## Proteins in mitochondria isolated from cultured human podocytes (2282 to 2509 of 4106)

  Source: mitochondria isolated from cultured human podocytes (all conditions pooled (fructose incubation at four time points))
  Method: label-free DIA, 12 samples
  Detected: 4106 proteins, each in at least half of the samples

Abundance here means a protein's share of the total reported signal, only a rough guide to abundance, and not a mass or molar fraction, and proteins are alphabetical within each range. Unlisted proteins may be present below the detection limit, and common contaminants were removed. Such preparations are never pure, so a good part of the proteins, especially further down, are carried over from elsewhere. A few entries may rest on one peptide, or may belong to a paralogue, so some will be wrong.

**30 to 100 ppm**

| gene | name | known location |
| --- | --- | --- |
| ABHD16A | Phosphatidylserine lipase ABHD16A | membrane |
| ACOX3 | Peroxisomal acyl-coenzyme A oxidase 3 | peroxisome |
| ACTN1 | Alpha-actinin-1 | cytoplasm and cytoskeleton |
| ADCK5 | Uncharacterized aarF domain-containing protein kinase 5 | membrane |
| ADCY3 | Adenylate cyclase type 3 | cell membrane and cytoplasm |
| ADNP | Activity-dependent neuroprotector homeobox protein | nucleus and chromosome |
| AFAP1 | Actin filament-associated protein 1 | cytoplasm and cytoskeleton |
| AFG1L | AFG1-like ATPase | mitochondrion |
| AHCTF1 | Protein ELYS | cytoplasm and nucleus |
| AHCY | Adenosylhomocysteinase | cytoplasm and melanosome |
| ALG8 | Dolichyl pyrophosphate Glc1Man9GlcNAc2 alpha-1,3-glucosyltransferase | endoplasmic reticulum |
| AMOTL1 | Angiomotin-like protein 1 | cell junction and tight junction |
| ANTKMT | Adenine nucleotide translocase lysine N-methyltransferase | mitochondrion |
| ARFIP1 | Arfaptin-1 | Golgi |
| ARFIP2 | Arfaptin-2 | Golgi |
| ARID1A | AT-rich interactive domain-containing protein 1A | nucleus |
| ATP6V1C1 | V-type proton ATPase subunit C 1 | cytoplasmic vesicle and secretory vesicle |
| B3GALT6 | Beta-1,3-galactosyltransferase 6 | Golgi |
| B4GALT4 | Beta-1,4-galactosyltransferase 4 | Golgi and secreted |
| B4GALT7 | Beta-1,4-galactosyltransferase 7 | Golgi |
| BAIAP2L1 | BAR/IMD domain-containing adapter protein 2-like 1 | cytoplasm and cytoskeleton |
| C15orf40 | UPF0235 protein C15orf40 |  |
| C19orf25 | UPF0449 protein C19orf25 |  |
| C6orf89 | Bombesin receptor-activated protein C6orf89 | Golgi and midbody |
| CCNYL1 | Cyclin-Y-like protein 1 | cell membrane |
| CHCHD4 | Mitochondrial intermembrane space import and assembly protein 40 | mitochondrion |
| CHD3 | Chromodomain-helicase-DNA-binding protein 3 | nucleus and pml body |
| CHERP | Calcium homeostasis endoplasmic reticulum protein | cytoplasm and perinuclear region |
| CLN6 | Ceroid-lipofuscinosis neuronal protein 6 | endoplasmic reticulum |
| CLTA | Clathrin light chain A | cytoplasmic vesicle membrane and membrane |
| CLYBL | Citramalyl-CoA lyase, mitochondrial | mitochondrion |
| CMAS | N-acylneuraminate cytidylyltransferase | nucleus |
| CMPK1 | UMP-CMP kinase | nucleus and cytoplasm |
| COIL | Coilin | nucleus and cajal body |
| COL6A1 | Collagen alpha-1(VI) chain | secreted and extracellular space |
| COL8A1 | Collagen alpha-1(VIII) chain | secreted and extracellular space |
| COQ2 | 4-hydroxybenzoate polyprenyltransferase, mitochondrial | mitochondrion |
| CPS1 | Carbamoyl-phosphate synthase [ammonia], mitochondrial | mitochondrion and nucleus |
| CRB3 | Protein crumbs homolog 3 | apical cell membrane and cell junction |
| CREB1/ATF1 | Cyclic AMP-responsive element-binding protein 1 | nucleus |
| CSNK2A1/CSNK2A3 | Casein kinase II subunit alpha | nucleus |
| CST3 | Cystatin-C | secreted |
| CYB5D2 | Neuferricin | secreted |
| CYRIB/CYRIA | CYFIP-related Rac1 interactor B | membrane and mitochondrion |
| DAZAP1 | DAZ-associated protein 1 | cytoplasm and nucleus |
| DCAF7 | DDB1- and CUL4-associated factor 7 | cytoplasm and nucleus |
| DDX56 | Probable ATP-dependent RNA helicase DDX56 | nucleus and nucleolus |
| DNAJB6/DNAJB2/DNAJB8 | DnaJ homolog subfamily B member 6 | cytoplasm and perinuclear region |
| DNAJC13 | DnaJ homolog subfamily C member 13 | early endosome and early endosome membrane |
| DNAJC9 | DnaJ homolog subfamily C member 9 | nucleus and cytoplasm |
| DNM3 | Dynamin-3 | cytoplasm and cytoskeleton |
| EIF2S1 | Eukaryotic translation initiation factor 2 subunit 1 | cytoplasm and stress granule |
| EIF4G3/EIF4G1 | Eukaryotic translation initiation factor 4 gamma 3 |  |
| ELMO2 | Engulfment and cell motility protein 2 | cytoplasm and cytosol |
| ELOC | Elongin-C | nucleus |
| EMB | Embigin | cell membrane and synapse |
| EPHA8/EPHA5/EPHB4 | Ephrin type-A receptor 8 | cell membrane and cell projection |
| EVA1A | Protein eva-1 homolog A | endoplasmic reticulum and lysosome |
| EXOC1 | Exocyst complex component 1 | midbody and midbody ring |
| FAM3A | Protein FAM3A | secreted |
| FARP2 | FERM, ARHGEF and pleckstrin domain-containing protein 2 |  |
| FASTKD3 | FAST kinase domain-containing protein 3, mitochondrial | mitochondrion |
| FKBP1A | Peptidyl-prolyl cis-trans isomerase FKBP1A | cytoplasm and cytosol |
| FKRP | Ribitol 5-phosphate transferase FKRP | Golgi and secreted |
| FMNL3/FMNL2 | Formin-like protein 3 | cytoplasm and cell membrane |
| FUBP3 | Far upstream element-binding protein 3 | nucleus |
| G6PD | Glucose-6-phosphate 1-dehydrogenase | cytoplasm and cytosol |
| GALNT10 | Polypeptide N-acetylgalactosaminyltransferase 10 | Golgi |
| GDE1 | Glycerophosphodiester phosphodiesterase 1 | cell membrane and cytoplasmic vesicle membrane |
| GLCE | D-glucuronyl C5-epimerase | Golgi |
| GPR108 | Protein GPR108 | Golgi |
| GRAMD1A | Protein Aster-A | endoplasmic reticulum and cell membrane |
| GRAMD2B | GRAM domain-containing protein 2B |  |
| GTF2F2 | General transcription factor IIF subunit 2 | nucleus |
| HELLS | Lymphoid-specific helicase | nucleus |
| HINT1 | Adenosine 5'-monophosphoramidase HINT1 | cytoplasm and nucleus |
| HMGA2 | High mobility group protein HMGI-C | nucleus |
| HNRNPH2 | Heterogeneous nuclear ribonucleoprotein H2 | nucleus and nucleoplasm |
| HNRNPUL1 | Heterogeneous nuclear ribonucleoprotein U-like protein 1 | nucleus |
| ICMT | Protein-S-isoprenylcysteine O-methyltransferase | endoplasmic reticulum |
| IDE | Insulin-degrading enzyme | cytoplasm and cytosol |
| IGF2BP3/IGF2BP1/IGF2BP2 | Insulin-like growth factor 2 mRNA-binding protein 3 | nucleus and cytoplasm |
| IMMP2L | Mitochondrial inner membrane protease subunit 2 | mitochondrion |
| ISG15 | Ubiquitin-like protein ISG15 | cytoplasm and secreted |
| ITGA4 | Integrin alpha-4 | membrane |
| ITM2B | Integral membrane protein 2B | Golgi and cell membrane |
| KIF14 | Kinesin-like protein KIF14 | nucleus and cytoplasm |
| KIF22 | Kinesin-like protein KIF22 | nucleus and cytoplasm |
| LARS1 | Leucine--tRNA ligase, cytoplasmic | cytoplasm |
| LDLR | Low-density lipoprotein receptor | cell membrane and membrane |
| LONP2 | Lon protease homolog 2, peroxisomal | peroxisome |
| LRCH1 | Leucine-rich repeat and calponin homology domain-containing protein 1 | cytoplasm |
| LRRC1 | Leucine-rich repeat-containing protein 1 | cytoplasm and membrane |
| LRRC47 | Leucine-rich repeat-containing protein 47 |  |
| LUC7L3 | Luc7-like protein 3 | nucleus |
| LYN/HCK | Tyrosine-protein kinase Lyn | cell membrane and nucleus |
| MAN1A2 | Mannosyl-oligosaccharide 1,2-alpha-mannosidase IB | Golgi |
| MAN1B1 | Endoplasmic reticulum mannosyl-oligosaccharide 1,2-alpha-mannosidase | endoplasmic reticulum |
| MCM6 | DNA replication licensing factor MCM6 | nucleus and chromosome |
| MDC1 | Mediator of DNA damage checkpoint protein 1 | nucleus and chromosome |
| MECP2 | Methyl-CpG-binding protein 2 | nucleus |
| METTL8 | tRNA N(3)-cytidine methyltransferase METTL8, mitochondrial | mitochondrion |
| MFSD1 | Lysosomal dipeptide transporter MFSD1 | lysosome |
| MICAL2 | [F-actin]-monooxygenase MICAL2 | nucleus and cytoplasm |
| MLF2 | Myeloid leukemia factor 2 | cytoplasm and nucleus |
| MRM2 | rRNA methyltransferase 2, mitochondrial | mitochondrion |
| MSH2 | DNA mismatch repair protein Msh2 | nucleus and chromosome |
| MT-ND5 | NADH-ubiquinone oxidoreductase chain 5 | mitochondrion |
| MTFR2 | Mitochondrial fission regulator 2 | mitochondrion |
| MTHFS | 5-formyltetrahydrofolate cyclo-ligase | cytoplasm |
| MVP | Major vault protein | cytoplasm and nucleus |
| MYCBP | c-Myc-binding protein | cytoplasm and nucleus |
| NANS | N-acetylneuraminate-9-phosphate synthase |  |
| NAP1L1 | Nucleosome assembly protein 1-like 1 | nucleus and melanosome |
| NAP1L4 | Nucleosome assembly protein 1-like 4 | nucleus and cytoplasm |
| NDUFAF6 | NADH dehydrogenase (ubiquinone) complex I, assembly factor 6 | mitochondrion and cytoplasm |
| NGRN | Neugrin | nucleus and secreted |
| NHP2 | H/ACA ribonucleoprotein complex subunit 2 | nucleus and nucleolus |
| NOTCH2 | Neurogenic locus notch homolog protein 2 | cell membrane and nucleus |
| NRK | Nik-related protein kinase |  |
| NUP133 | Nuclear pore complex protein Nup133 | nucleus and nuclear pore complex |
| NUP160 | Nuclear pore complex protein Nup160 | nucleus and nuclear pore complex |
| NUP35 | Nucleoporin NUP35 | nucleus and nuclear pore complex |
| NUSAP1 | Nucleolar and spindle-associated protein 1 | cytoplasm and nucleus |
| ODR4 | Protein odr-4 homolog | membrane |
| OS9 | Protein OS-9 | endoplasmic reticulum |
| PCNA | Proliferating cell nuclear antigen | nucleus |
| PCNT | Pericentrin | cytoplasm and cytoskeleton |
| PCNX3 | Pecanex-like protein 3 | membrane |
| PDCD11 | Protein RRP5 homolog | nucleus and nucleolus |
| PDS5B | Sister chromatid cohesion protein PDS5 homolog B | nucleus |
| PEDS1 | Plasmanylethanolamine desaturase 1 | endoplasmic reticulum |
| PELP1 | Proline-, glutamic acid- and leucine-rich protein 1 | nucleus and nucleolus |
| PHGDH | D-3-phosphoglycerate dehydrogenase |  |
| PHYH | Phytanoyl-CoA dioxygenase, peroxisomal | peroxisome |
| PI4KA | Phosphatidylinositol 4-kinase alpha | cytoplasm and cell membrane |
| PLIN2 | Perilipin-2 | membrane and lipid droplet |
| POGLUT3 | Protein O-glucosyltransferase 3 | endoplasmic reticulum |
| POLR1G | DNA-directed RNA polymerase I subunit RPA34 | nucleus and nucleolus |
| POLR2B | DNA-directed RNA polymerase II subunit RPB2 | nucleus |
| POMGNT2 | Protein O-linked-mannose beta-1,4-N-acetylglucosaminyltransferase 2 | endoplasmic reticulum |
| PPP1CB | Serine/threonine-protein phosphatase PP1-beta catalytic subunit | cytoplasm and nucleus |
| PPP2R1A | Serine/threonine-protein phosphatase 2A 65 kDa regulatory subunit A alpha isoform | cytoplasm and nucleus |
| PRRC2A | Protein PRRC2A | cytoplasm and nucleus |
| PSMA7 | Proteasome subunit alpha type-7 | cytoplasm and nucleus |
| PSMC1 | 26S proteasome regulatory subunit 4 | cytoplasm and nucleus |
| PSMD12 | 26S proteasome non-ATPase regulatory subunit 12 |  |
| PSME3 | Proteasome activator complex subunit 3 | nucleus and cytoplasm |
| PTPRE | Receptor-type tyrosine-protein phosphatase epsilon | cell membrane and cytoplasm |
| PUM3 | Pumilio homolog 3 | nucleus and nucleolus |
| QSOX1 | Sulfhydryl oxidase 1 | Golgi and secreted |
| QTRT2 | Queuine tRNA-ribosyltransferase accessory subunit 2 | cytoplasm and mitochondrion |
| RAB27B | Ras-related protein Rab-27B | membrane and late endosome |
| RAB34 | Ras-related protein Rab-34 | cytoplasm and Golgi |
| RAD21 | Double-strand-break repair protein rad21 homolog | nucleus and chromosome |
| RAET1L/RAET1G/ULBP2 | UL16-binding protein 6 | cell membrane and endoplasmic reticulum |
| RARS1 | Arginine--tRNA ligase, cytoplasmic | cytoplasm and cytosol |
| RASSF7 | Ras association domain-containing protein 7 | cytoplasm and cytoskeleton |
| RAVER1 | Ribonucleoprotein PTB-binding 1 | nucleus and cytoplasm |
| RBBP4 | Histone-binding protein RBBP4 | nucleus and chromosome |
| RBBP6 | E3 ubiquitin-protein ligase RBBP6 | nucleus and nucleolus |
| RBM15 | RNA-binding protein 15 | nucleus and nucleoplasm |
| RBM27 | RNA-binding protein 27 | cytoplasm and nucleus |
| RBM34 | RNA-binding protein 34 | nucleus and nucleolus |
| RCN2 | Reticulocalbin-2 | endoplasmic reticulum |
| RNF40 | E3 ubiquitin-protein ligase BRE1B | nucleus |
| RPSA/RPSA2 | Small ribosomal subunit protein uS2 | cell membrane and cytoplasm |
| SAA2 | Serum amyloid A-2 protein | secreted |
| SAP18 | Histone deacetylase complex subunit SAP18 | nucleus and cytoplasm |
| SCAF4/SCAF8 | SR-related and CTD-associated factor 4 | nucleus |
| SCARF2 | Scavenger receptor class F member 2 | membrane |
| SCD5 | Stearoyl-CoA desaturase 5 | endoplasmic reticulum |
| SEC22A | Vesicle-trafficking protein SEC22a | endoplasmic reticulum |
| SELENOF | Selenoprotein F | endoplasmic reticulum |
| SELENON | Selenoprotein N | endoplasmic reticulum |
| SERAC1 | Protein SERAC1 | mitochondrion and endoplasmic reticulum |
| SERBP1 | SERPINE1 mRNA-binding protein 1 | cytoplasm and nucleus |
| SERPINE1 | Plasminogen activator inhibitor 1 | secreted |
| SH3BP1 | SH3 domain-binding protein 1 | cell projection and cell junction |
| SHC1 | SHC-transforming protein 1 | cytoplasm and cell junction |
| SHISA2 | Protein shisa-2 homolog | endoplasmic reticulum |
| SIDT2 | SID1 transmembrane family member 2 | lysosome and cell membrane |
| SIRT3 | NAD-dependent protein deacetylase sirtuin-3, mitochondrial | mitochondrion |
| SKP1 | S-phase kinase-associated protein 1 |  |
| SLC16A2 | Monocarboxylate transporter 8 | cell membrane and apical cell membrane |
| SLC25A35 | Solute carrier family 25 member 35 | mitochondrion |
| SLC25A40 | Mitochondrial glutathione transporter SLC25A40 | mitochondrion |
| SLC38A10 | Solute carrier family 38 member 10 | membrane |
| SLC39A6 | Zinc transporter ZIP6 | cell membrane and cell projection |
| SLC52A2 | Solute carrier family 52, riboflavin transporter, member 2 | cell membrane |
| SLC8A1 | Sodium/calcium exchanger 1 | cell membrane |
| SLMAP | Sarcolemmal membrane-associated protein | cell membrane and sarcolemma |
| SMIM10L1 | Small integral membrane protein 10-like protein 1 |  |
| SMTN | Smoothelin | cytoplasm and cytoskeleton |
| SNRNP40 | U5 small nuclear ribonucleoprotein 40 kDa protein | nucleus |
| SPINT2 | Kunitz-type protease inhibitor 2 | cell membrane and cytoplasm |
| SPNS1 | Protein spinster homolog 1 | lysosome and mitochondrion |
| SSRP1 | FACT complex subunit SSRP1 | nucleus and nucleolus |
| SUB1 | Activated RNA polymerase II transcriptional coactivator p15 | nucleus |
| TCIRG1 | V-type proton ATPase 116 kDa subunit a 3 | membrane |
| TES | Testin | cytoplasm and cell junction |
| TFAP2A | Transcription factor AP-2-alpha | nucleus |
| TGM2/TGM4 | Protein-glutamine gamma-glutamyltransferase 2 | cytoplasm and cytosol |
| THOC7 | THO complex subunit 7 | cytoplasm and nucleus |
| TM7SF3 | Transmembrane 7 superfamily member 3 | cell membrane |
| TMCO3 | Transmembrane and coiled-coil domain-containing protein 3 | membrane |
| TMEM185A/TMEM185B | Transmembrane protein 185A | cell projection and dendrite |
| TMEM259 | Membralin | endoplasmic reticulum |
| TOMM34 | Mitochondrial import receptor subunit TOM34 | cytoplasm and mitochondrion |
| TRIM26 | Tripartite motif-containing protein 26 | cytoplasm and nucleus |
| TSPAN9 | Tetraspanin-9 | membrane |
| TUBG1/TUBG2 | Tubulin gamma-1 chain | cytoplasm and cytoskeleton |
| TWF2 | Twinfilin-2 | cytoplasm and cytoskeleton |
| TXLNA | Alpha-taxilin |  |
| TXNDC15 | Thioredoxin domain-containing protein 15 | cell projection and cilium membrane |
| UBA1 | Ubiquitin-like modifier-activating enzyme 1 | cytoplasm and mitochondrion |
| UBR4 | E3 ubiquitin-protein ligase UBR4 | cytoplasm and cytoskeleton |
| UFSP2 | Ufm1-specific protease 2 | endoplasmic reticulum and cytoplasm |
| UHRF1 | E3 ubiquitin-protein ligase UHRF1 | nucleus |
| UMPS | Uridine 5'-monophosphate synthase |  |
| USF3 | Basic helix-loop-helix domain-containing protein USF3 | nucleus |
| VANGL1 | Vang-like protein 1 | cell membrane |
| VPS13C | Intermembrane lipid transfer protein VPS13C | mitochondrion and lipid droplet |
| VTI1A | Vesicle transport through interaction with t-SNAREs homolog 1A | cytoplasmic vesicle and Golgi |
| WDR36 | WD repeat-containing protein 36 | nucleus and nucleolus |
| WDR75 | WD repeat-containing protein 75 | nucleus and nucleolus |
| XPR1 | Solute carrier family 53 member 1 | cell membrane |
| ZDHHC17 | Palmitoyltransferase ZDHHC17 | Golgi and cytoplasmic vesicle membrane |